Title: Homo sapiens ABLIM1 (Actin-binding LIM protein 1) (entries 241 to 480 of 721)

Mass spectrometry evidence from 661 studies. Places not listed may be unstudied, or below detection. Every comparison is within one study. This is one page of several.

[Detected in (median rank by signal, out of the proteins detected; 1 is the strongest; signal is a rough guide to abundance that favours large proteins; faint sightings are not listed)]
- colorectal tumor; no. 3300 of 10000 (1 study)
- iPSC-derived neural cells; no. 3000 of 8300 (1 study)
- Huh7 cells; no. 2900 of 7500 (8 studies, middle half 1900 to 3200)
- A549-ACE2 cells; no. 2500 of 5700 (3 studies, 2000 to 3200)
- EBC-1 cells; no. 2800 of 7100 (1 study)
- MDA-MB-468 cells; no. 2800 of 6700 (3 studies, 2000 to 3600)
- AsPC-1 cells; no. 2500 of 5300 (2 studies, 2400 to 2500)
- giant cell tumor of bone cells; no. 2800 of 7000 (1 study)
- transplanted colon organoids; no. 2300 of 4700 (1 study)
- QBI-293 cells; no. 2800 of 7000 (1 study)
- enteroids; no. 2700 of 6300 (1 study)
- hepatocyte spheroids; no. 1900 of 3200 (3 studies, 1900 to 2100)
- jejunal enterocytes; no. 2700 of 6200 (1 study)
- T cells; no. 1900 of 3000 (2 studies, 1100 to 2700)
- prostate cancer organoids; no. 2900 of 7100 (1 study)
- NB1 cells; no. 3100 of 8300 (2 studies, 2600 to 3700)
- oral squamous cell carcinoma; no. 2300 of 4600 (1 study)
- Huh7 cells (Homo sapiens with SARS coronavirus); no. 2800 of 6500 (1 study)
- pancreatic tumor epithelium; no. 2000 of 3200 (1 study)
- peripheral blood mononuclear cells; no. 2700 of 6100 (4 studies, 2400 to 3500)
- U251 cells; no. 2800 of 6500 (2 studies, 2100 to 3500)
- SU.86.86 cells; no. 3100 of 7900 (1 study)
- liver; no. 2600 of 5200 (8 studies, middle half 2500 to 2700)
- dental pulp stem cells; no. 2300 of 4400 (1 study)
- OE19 cells; no. 2000 of 3200 (1 study)
- 293T cells (Homo sapiens with Severe acute respiratory syndrome coronavirus 2); no. 3100 of 7600 (1 study)
- HCCLM3 cells; no. 2700 of 5800 (1 study)
- HaCaT cells; no. 2700 of 5800 (5 studies, 1400 to 3100)
- 293T cells; no. 3200 of 7600 (1 study)
- A549 cells; no. 2900 of 6500 (19 studies, middle half 2500 to 3500)
- HepG2 cells; no. 3100 of 7200 (15 studies, middle half 2700 to 3700)
- MDA-MB-415 cells; no. 2300 of 4000 (1 study)
- HCT116 cells; no. 2900 of 6300 (17 studies, middle half 2600 to 3400)
- coronary artery endothelial cells; no. 2300 of 3900 (2 studies, 1800 to 2800)
- synovial fibroblasts; no. 2800 of 6000 (1 study)
- hESC-derived organoids; no. 3100 of 7200 (1 study)
- A549 cells (Homo sapiens with Severe acute respiratory syndrome coronavirus 2); no. 2500 of 4500 (3 studies, 2200 to 2500)
- HaCaT cells (Homo sapiens with Human alphaherpesvirus 1); no. 2800 of 5800 (1 study)
- SK-N-BE(2) cells (Homo sapiens with Human alphaherpesvirus 3); no. 2800 of 5600 (1 study)
- stratum corneum; no. 2200 of 3500 (1 study)
- KCNR cells; no. 3500 of 8700 (1 study)
- podocytes; no. 2000 of 2900 (1 study)
- KYSE-270 cells; no. 3400 of 8300 (1 study)
- SK-N-BE(2) cells; no. 3100 of 6600 (2 studies, 2300 to 3900)
- HK-2 cells (Homo sapiens with Severe acute respiratory syndrome coronavirus 2); no. 2500 of 4300 (1 study)
- HEK293A cells; no. 2500 of 4400 (1 study)
- BT-549 cells; no. 3300 of 7500 (1 study)
- bile duct; no. 2600 of 4600 (1 study)
- SH-SY5Y cells; no. 3300 of 7500 (11 studies, middle half 2600 to 4000)
- tonsil; no. 2700 of 5000 (1 study)
- MFM223 and MDA-MB-231 cells; no. 3200 of 6900 (1 study)
- fibroblasts (Homo sapiens with Human betaherpesvirus 5); no. 3200 of 6900 (1 study)
- urinary bladder; no. 2600 of 4600 (1 study)
- melanoma; no. 3400 of 7300 (3 studies, 1700 to 3800)
- prostate cancer cells; no. 3900 of 9600 (1 study)
- primary hepatocytes; no. 2900 of 5400 (2 studies, 2800 to 2900)
- mobilized peripheral blood CD34+ cells; no. 3600 of 8300 (1 study)
- cancer cell lines; no. 3200 of 6600 (1 study)
- Mast97 cells; no. 3700 of 8700 (1 study)
- MDA-MB-231 cells; no. 3100 of 6200 (15 studies, middle half 2600 to 3500)
- metastatic pancreatic ductal adenocarcinoma tumor; no. 3300 of 7000 (1 study)
- HFFF2 cells; no. 3300 of 6700 (1 study)
- OE33 cells; no. 2900 of 5500 (1 study)
- astrocytes; no. 3000 of 5600 (1 study)
- MDA-MB-231-LM2 cells; no. 3000 of 5600 (1 study)
- Caco-2 cells; no. 3300 of 6800 (3 studies, 3100 to 4200)
- breast; no. 3300 of 6600 (2 studies, 3000 to 3500)
- craniopharyngioma; no. 2400 of 3600 (1 study)
- HFFF-TERT fibroblasts (Homo sapiens with Human betaherpesvirus 5); no. 3600 of 7800 (1 study)
- lung microvascular endothelial cells; no. 2800 of 4600 (1 study)
- Caco-2 cells (Homo sapiens with Severe acute respiratory syndrome coronavirus 2); no. 3000 of 5200 (3 studies, 2600 to 3100)
- intestinal epithelial cell monolayers; no. 3000 of 5500 (1 study)
- hepatic stellate cells; no. 3300 of 6400 (1 study)
- Huh7 cells (Homo sapiens with MERS coronavirus); no. 3400 of 6900 (1 study)
- DLD-1 cells; no. 3100 of 5600 (6 studies, 1600 to 4000)
- DAOY cells; no. 3500 of 7000 (1 study)
- T24 cells; no. 3300 of 6100 (2 studies, 200 to 6300)
- ML-2 cells; no. 3200 of 5800 (1 study)
- SKOV3-IP1 cells; no. 3300 of 6300 (1 study)
- choroid plexus organoids; no. 3400 of 6300 (1 study)
- aortic valve; no. 2600 of 3800 (1 study)
- NCI-H292 cells; no. 3300 of 6000 (1 study)
- breast tumor; no. 2900 of 4700 (2 studies, 2500 to 3400)
- temporal artery; no. 2800 of 4200 (1 study)
- jejunal enteroids; no. 3500 of 6700 (1 study)
- HBEC3-KT cells; no. 2900 of 4600 (1 study)
- HEK293 cells; no. 3600 of 7100 (25 studies, middle half 2600 to 4300)
- KM12C cells; no. 3500 of 6800 (1 study)
- 22Rv1 cells; no. 3100 of 5100 (3 studies, 2500 to 3400)
- LS174T cells; no. 3300 of 6000 (1 study)
- head and neck squamous cell carcinoma tumor; no. 4100 of 9200 (1 study)
- jejunal mucosa; no. 3500 of 6400 (1 study)
- CaOV3 cells; no. 3100 of 5000 (1 study)
- EGI-1 cells; no. 3300 of 5800 (1 study)
- LNCaP cells; no. 3800 of 7600 (2 studies, 3200 to 4400)
- KM12SM cells; no. 3600 of 6700 (1 study)
- fibroblasts; no. 3700 of 7200 (2 studies, 2300 to 5100)
- SW1463 cells; no. 4100 of 8600 (1 study)
- mammary xenograft tumor (Homo sapiens with Mus musculus); no. 4000 of 8100 (1 study)
- HepAD38 cells; no. 2900 of 4400 (1 study)
- A2780 cells; no. 3100 of 4900 (1 study)
- pancreatic cancer cells; no. 3700 of 7000 (2 studies, 2400 to 5000)
- T-REx-293 cells; no. 4200 of 8900 (1 study)
- SK-MEL-28 cells; no. 4600 of 11000 (1 study)
- MAST109 cells; no. 4200 of 8700 (1 study)
- embryonic stem cells; no. 4000 of 8100 (4 studies, 3400 to 5500)
- induced pluripotent stem cells; no. 3900 of 7700 (11 studies, middle half 3500 to 4700)
- astrocytes (Homo sapiens with Severe acute respiratory syndrome coronavirus 2); no. 3400 of 5600 (1 study)
- Jurkat cells; no. 3900 of 7100 (10 studies, middle half 2900 to 3900)
- lentoid bodies; no. 4300 of 8700 (1 study)
- astrocytes (Homo sapiens with Human immunodeficiency virus 1 with Severe acute respiratory syndrome coronavirus 2); no. 3400 of 5600 (1 study)
- cultured cancer cells; no. 4200 of 8300 (1 study)
- OVCAR-3 cells; no. 4000 of 7300 (3 studies, 890 to 4200)
- COR-L24 cells; no. 4300 of 8500 (1 study)
- RD cells; no. 4100 of 7700 (2 studies, 3100 to 5000)
- GSC456 glioblastoma stem cells; no. 3900 of 7000 (1 study)
- PC-3 cells; no. 4100 of 7600 (3 studies, 2900 to 5300)
- HAP1 cells; no. 4000 of 7200 (5 studies, 3100 to 5100)
- KM12L4a cells; no. 3500 of 5600 (1 study)
- HEK293T cells; no. 4000 of 7300 (14 studies, middle half 2700 to 4500)
- cervical squamous cell carcinoma cells; no. 3800 of 6300 (1 study)
- Flp-In 293 cells; no. 4200 of 7700 (1 study)
- HEK293 Flp-In cells; no. 4400 of 8400 (1 study)
- MCF7 and T47D cells; no. 4100 of 7400 (1 study)
- RKO cells; no. 4100 of 7100 (4 studies, 3900 to 4800)
- NCI-H2030 cells; no. 3800 of 6200 (1 study)
- HPAC cells; no. 3800 of 6100 (1 study)
- LGG275 astrocytoma cells; no. 3500 of 5300 (1 study)
- intestinal organoid monolayers (Homo sapiens with microbial community); no. 3900 of 6300 (1 study)
- IMR-90 cells; no. 4200 of 7500 (1 study)
- mesangial cells; no. 4100 of 6800 (1 study)
- hTERT RPE-1 cells; no. 4400 of 7800 (2 studies, 4100 to 4600)
- osteoblasts; no. 4200 of 7100 (1 study)
- A375 cells; no. 4600 of 8500 (2 studies, 4100 to 5100)
- SUM159PT cells; no. 3700 of 5600 (1 study)
- SET-2 cells; no. 3900 of 5900 (1 study)
- HEK293T cells (Homo sapiens with Severe acute respiratory syndrome coronavirus 2); no. 3700 of 5200 (1 study)
- foreskin fibroblasts; no. 4300 of 7200 (1 study)
- exocrine pancreas; no. 4200 of 6700 (1 study)
- DKFZ-BT40 cells; no. 3800 of 5600 (1 study)
- T47D cells; no. 4000 of 6200 (2 studies, 3700 to 4400)
- mesenchymal stem cells; no. 4400 of 7500 (1 study)
- differentiated neural progenitor cells; no. 4000 of 5900 (1 study)
- iPSC-derived myoblasts; no. 3900 of 5700 (1 study)
- liver metastasis; no. 4400 of 7000 (1 study)
- LPS141 cells; no. 4300 of 6600 (1 study)
- JHOC-5 cells; no. 4400 of 6900 (2 studies, 3000 to 5800)
- skin tumor; no. 4300 of 6500 (1 study)
- RCC4 cells; no. 4300 of 6300 (1 study)
- BT-474 cells; no. 4800 of 7700 (2 studies, 3700 to 5800)
- placenta barrier model; no. 4500 of 7000 (1 study)
- MM.1S cells; no. 4800 of 7600 (2 studies, 4000 to 5500)
- neural stem cells; no. 5000 of 8400 (2 studies, 4700 to 5400)
- osteosarcoma cells; no. 4700 of 7100 (1 study)
- SW1990 cells; no. 4600 of 7000 (1 study)
- PSN1 cells; no. 5400 of 8900 (1 study)
- OPM-2 cells; no. 5100 of 8100 (1 study)
- MCF7 cells; no. 5100 of 8100 (4 studies, 4300 to 5500)
- U937 cells; no. 4900 of 7300 (1 study)
- trophectoderm-like cells; no. 5500 of 8600 (1 study)
- SK-MEL-2 cells; no. 5500 of 8000 (1 study)
- BT-20 cells; no. 5600 of 8100 (1 study)
- NCI-H660 cells; no. 6400 of 9500 (1 study)

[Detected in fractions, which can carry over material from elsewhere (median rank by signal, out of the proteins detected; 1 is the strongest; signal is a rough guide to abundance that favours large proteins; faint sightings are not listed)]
- hippocampus, lysis buffer extract; no. 120 of 4300 (1 study)
- retina, lysis buffer extract; no. 240 of 4400 (1 study)
- hippocampus, RIPA buffer extract; no. 300 of 4200 (1 study)
- U2OS cells, chromatin; no. 310 of 3600 (2 studies, 200 to 430)
- retina, RIPA buffer extract; no. 390 of 4600 (1 study)
- Huh7 cells, nucleus; no. 420 of 4200 (1 study)
- hippocampus, extracellular vesicles; no. 200 of 870 (1 study)
- U2OS cells, microtubule-enriched residue; no. 390 of 2800 (1 study)
- cerebral cortex, microvessels; no. 580 of 6100 (1 study)
- prefrontal cortex, extracellular vesicles; no. 220 of 820 (1 study)
- caudate nucleus, extracellular vesicles; no. 240 of 840 (1 study)
- angular gyrus, sarkosyl-insoluble fraction; no. 850 of 7500 (1 study)
- stomach, ultrafiltrate below 10 kDa; no. 400 of 1700 (1 study)
- cerebral cortex, synaptoneurosomes; no. 1200 of 5400 (1 study)
- angular gyrus, Sarkosyl-soluble fraction; no. 1100 of 4000 (1 study)
- spinal cord, synaptoneurosomes; no. 1600 of 5500 (1 study)

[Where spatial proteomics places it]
- actin cytoskeleton; HEK293 cells
- mitochondrion (UniProt gives cytoplasm and cytoskeleton); A549 cells

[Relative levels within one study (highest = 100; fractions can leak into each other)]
- biliary tract cancer cell lines 100, autonomic ganglia cancer cell lines 98, liver cancer cell lines 81, kidney cancer cell lines 74, down to pleura cancer cell lines 10
- HCC1187 cells 100, SK-BR-3 cells 57, HCC70 cells 54, HCC1937 cells 48, down to MCF7 cells 22
- CAL-51 cells 100, HCC1419 cells 82, HCC1143 cells 59, T47D cells 45, down to MCF7 cells 29
- embryoid bodies 100, induced pluripotent stem cells 56, foreskin fibroblasts 38
- HT-29 cells 100, induced pluripotent stem cells 27, RKO cells 13
- embryoid bodies 100, foreskin fibroblasts 58, embryonic stem cells 58
- embryoid bodies 100, embryonic stem cells 53, foreskin fibroblasts 46
- SK-MEL-1 cells 100, SH-4 cells 40, G-361 cells 13, A375 cells 7, down to RPMI-7951 cells 2
- A3 cells 100, MN-60 cells 85, MOLT-16 cells 79, HAL-01 cells 76, down to 697 cells 12
- TT cells 100, SU.86.86 cells 72, KYSE-270 cells 62, COR-L24 cells 41
- HUVEC 100, iPSC-derived endothelial cells 76, induced pluripotent stem cells 20
- CAL-33 cells 100, HEK293T cells 30, Jurkat cells 23, SK-N-AS cells 17
- pelvis 100, skull 26, vertebra 23
- U2OS cells 100, HCT116 cells 34, RPE1 cells 22, HEK293T cells 17
- SNU-387 cells 100, HLF cells 71, HLE cells 66, HuH-6 cells 65, down to Hep3B cells 21
- NCI-H1975 cells 100, A431 cells 89, LPS141 cells 84, NCI-H2030 cells 72, down to SK-MEL-2 cells 23
- PANC-1 cells 100, Panc 10.05 cells 85, AsPC-1 cells 39, HPAC cells 14, down to MIA PaCa-2 cells 1
- U2OS cells 100, A549 cells 15, HEK293 cells 10, Jurkat cells 9, down to MCF7 cells 2
- SNU-387 cells 100, HLF cells 71, HLE cells 66, Huh-6 cells 65, down to PH5CH-LTm cells 18
- KURAMOCHI cells 100, NIH:OVCAR-3 cells 42, OVSAHO cells 41, IGROV1 cells 29, down to SK-OV-3 cells 19
- fractions of neural stem cells: nucleus 100, cytosol 43, whole 42

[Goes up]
- vemurafenib (24 h) vs untreated [human A375 melanoma cells]: 1.6× (n=3)
- 100 µM paraquat (24 h) vs untreated [primary human brain microvascular endothelial cells expanded in culture]: 2.6× (n=3)
- cortical organoids (IDMA medium) vs undifferentiated iPSCs [10-week cortical organoids differentiated from human induced pluripotent stem cells vs human induced pluripotent stem cells (UCLiOO017-A-1 line)]: 4.1× (n=3)
- cortical organoids (BrainPhys medium) vs undifferentiated iPSCs [10-week cortical organoids differentiated from human induced pluripotent stem cells vs human induced pluripotent stem cells (UCLiOO017-A-1 line)]: 2.1× (n=3)
- embryoid bodies vs iPSCs [embryoid bodies differentiated from human hi12 iPSCs vs human hi12 induced pluripotent stem cells]: 1.7× (n=3)
- embryoid body differentiation vs undifferentiated stem cells [embryoid bodies differentiated from human H9 embryonic stem cells vs human H9 embryonic stem cells]: 1.7× (n=3)
- embryoid body differentiation vs undifferentiated stem cells [embryoid bodies differentiated from human HS980 embryonic stem cells vs human HS980 embryonic stem cells]: 1.8× (n=3)
- 5 µM FRB44 vs untreated [patient-derived GNS166 glioma stem cells cultured as adherent neural stem cell cultures]: 1.7× (n=4)
- 5 µM FRB56 vs untreated [patient-derived GNS166 glioma stem cells cultured as adherent neural stem cell cultures]: 1.6× (n=4)
- gefitinib-resistant HCC827/GR vs parental HCC827 [human HCC827 lung adenocarcinoma cells]: 2.3× (n=3)
- BRG1 knockout after 8 months vs early time point [human HCT116 colorectal cancer cells]: 1.7× (n=2)
- MRPS27 knockout vs wild type [human HEK293 cells]: 2.3× (n=4)
- COX6B1 knockout vs wild type [human HEK293 cells]: 1.5× (n=3)
- ATP5F1B knockout vs wild type [human HEK293 cells]: 1.9× (n=3)
- SDHA knockout vs control [human HEK293 cells]: 1.7× (n=3)
- ionizing radiation-induced senescence vs proliferating cells [human hTERT RPE-1 retinal pigment epithelial cells]: 3.5× (n=4)
- induced hepatocytes vs iPSCs, both control [induced hepatocytes differentiated from human iPSCs in culture vs human induced pluripotent stem cells]: 2.4× (n=5)
- Ngn2-induced neurons (18 days) vs hiPSCs [human hiPSC-derived Ngn2-induced neurons vs human hiPSCs]: 8× (n=2)
- day 1 vs day 0 of neuronal differentiation [H9 human embryonic stem cells differentiating into induced neurons by NGN2 induction]: 1.3× (n=2)
- day 2 vs day 0 of neuronal differentiation [H9 human embryonic stem cells differentiating into induced neurons by NGN2 induction]: 1.5× (n=2)
- day 4 vs day 0 of neuronal differentiation [H9 human embryonic stem cells differentiating into induced neurons by NGN2 induction]: 1.7× (n=2)
- day 15 vs day 9 of differentiation [human iPSC-derived NGN2-induced glial-free excitatory neurons (igNeurons) differentiated from iPSCs]: 2.2× (n=3)
- day 40 neurons vs undifferentiated iPSCs [human iPSC-derived NGN2-induced glial-free excitatory neurons (igNeurons) differentiated from iPSCs]: 8.2× (n=3)
- day 14 of neuronal induction vs undifferentiated iPSCs [human iPSC-derived cells carrying doxycycline-inducible NGN2, cultured feeder-free]: 2.2× (n=3)
- iPSC 201B7 vs parental dermal fibroblasts [human induced pluripotent stem cells 201B7 vs human dermal fibroblasts HDF1388 in culture]: quantified only in iPSC (n=3)
- pro-fibrotic conditions (no bFGF, higher seeding density) vs control (bFGF) [decellularized extracellular matrix deposited by iPSC-derived cardiac fibroblasts]: 2.8× (n=3)
- day 60 vs day 5 of maturation, wild type [human iPSC-derived cardiomyocytes]: 57× (n=3)
- day 60 vs day 5 of maturation, cTnC D65A mutant [human iPSC-derived cardiomyocytes]: 44× (n=3)
- iPSC-derived endothelial cells (day 21) vs undifferentiated iPSCs [human iPSC-derived endothelial cells vs human induced pluripotent stem cells]: 3.5× (n=3)
- day 17 of differentiation vs day 0 [human induced pluripotent stem cells differentiated into keratinocytes in culture]: 1.7× (n=5)
- day 14 of neuronal differentiation vs undifferentiated iPSCs [human KOLF2.1J iPSCs differentiated into neurons in culture]: 2.2× (n=5)
- day 21 of neuronal differentiation vs undifferentiated iPSCs [human KOLF2.1J iPSCs differentiated into neurons in culture]: 4.9× (n=5)
- day 28 of neuronal differentiation vs undifferentiated iPSCs [human KOLF2.1J iPSCs differentiated into neurons in culture]: 8.7× (n=5)
- day 17 of differentiation vs day 0 iPSCs [human Ff-I01 iPSCs differentiated into hepatocyte-like cells in 2D culture]: 2× (n=2)
- day 21 of differentiation vs day 0 iPSCs [human Ff-I01 iPSCs differentiated into hepatocyte-like cells in 2D culture]: 2.4× (n=3)
- chronic BRAF-inhibitor resistant vs parental, both DMSO-treated [human K029A melanoma cells]: 2.1× (n=3)
- differentiation day 2 (48 h) vs proliferating myoblasts (day -1) [immortalized human KM155C25 skeletal muscle satellite cells]: 1.6× (n=3)
- differentiation day 3 (72 h) vs proliferating myoblasts (day -1) [immortalized human KM155C25 skeletal muscle satellite cells]: 2.8× (n=3)